# PF3D7_0203400 Microtubule-associated protein Jupiter in Plasmodium falciparum

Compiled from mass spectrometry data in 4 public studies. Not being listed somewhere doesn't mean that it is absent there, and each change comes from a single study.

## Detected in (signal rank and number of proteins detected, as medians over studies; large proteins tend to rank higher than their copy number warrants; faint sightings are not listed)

stage V gametocytes  #140 of 2300 (1 study)
cultured cells  #2000 of 3900 (2 studies, 1800 to 2200)
asexual blood stage (Plasmodium falciparum with Homo sapiens)  #3400 of 5900 (1 study)